Title: Sus scrofa Actin-related protein 2/3 complex subunit 3 (ARPC3)

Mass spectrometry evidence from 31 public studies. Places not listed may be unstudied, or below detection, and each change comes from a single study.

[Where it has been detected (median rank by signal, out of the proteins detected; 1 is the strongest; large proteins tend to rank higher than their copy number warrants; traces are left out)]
  lung | #150 of 4600 (1 study)
  glomerulus | #120 of 1400 (1 study)
  stomach fundus | #230 of 2400 (1 study)
  airway leukocytes | #240 of 2400 (1 study)
  peripheral blood mononuclear cells | #270 of 2800 (1 study)
  pancreatic ductal organoids | #570 of 8300 (1 study)
  jejunum | #390 of 3500 (1 study)
  proximal colon | #410 of 3500 (1 study)
  lung lower lobe | #410 of 3200 (1 study)
  lung | #480 of 4200 (2 studies, 310 to 660)
  lung upper lobe | #410 of 2900 (1 study)
  caudate nucleus | #590 of 5100 (1 study)
  endometrium | #610 of 5100 (1 study)
  cerebral cortex | #590 of 4600 (1 study)
  IPEC-J2 cells | #430 of 2000 (1 study)
  IPEC-J2 cells (Sus scrofa with Salmonella enterica) | #540 of 2100 (1 study)
  pancreas | #990 of 6500 (2 studies, 650 to 1300)
  liver | #770 of 3700 (2 studies, 550 to 980)
  stomach pylorus | #700 of 3000 (1 study)
  left ventricle | #910 of 5000 (1 study)
  right atrium | #970 of 5200 (1 study)
  right ventricle | #980 of 5000 (1 study)
  left atrium | #1000 of 5200 (1 study)
  skeletal muscle | #820 of 3000 (1 study)
  blood plasma | #510 of 1000 (1 study)
  jejunum (Sus scrofa domesticus with Porcine epidemic diarrhea virus) | #570 of 1300 (1 study)
  jejunum | #610 of 1300 (1 study)
  distal colon | #1100 of 3200 (1 study)
  anterior pituitary cells | #1900 of 6400 (1 study)
  heart left ventricle | #1200 of 2400 (2 studies, 830 to 1500)
  breast | #1100 of 2200 (1 study)
  heart | #1200 of 2400 (1 study)
  kidney | #1500 of 3300 (1 study)
  ileum | #1500 of 3300 (1 study)
  cecum | #1800 of 3500 (1 study)
  duodenum | #1900 of 3500 (1 study)
  granulosa cells | #1900 of 3100 (1 study)
  longissimus dorsi muscle | #2400 of 5100 (1 study)

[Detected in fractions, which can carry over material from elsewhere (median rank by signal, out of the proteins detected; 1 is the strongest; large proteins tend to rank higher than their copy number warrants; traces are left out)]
  seminal plasma, extracellular vesicles | #340 of 1700 (1 study)
  liver, microsomes | #370 of 1600 (1 study)
  gastric parietal cells, tubulovesicles | #570 of 2400 (1 study)
  gastric parietal cells, stimulation-associated vesicles | #680 of 2400 (1 study)

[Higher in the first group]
  abdominal sepsis with early APRV vs sham laparotomy [blood plasma of female Yorkshire pigs depleted of abundant proteins, 36 h into the experiment]: 1.8× (n=4)
  Duchenne muscular dystrophy model (DMD exon 52 deletion) vs wild type [skeletal muscle (tibialis cranialis) of 3.5-month-old pigs]: 2× (n=3)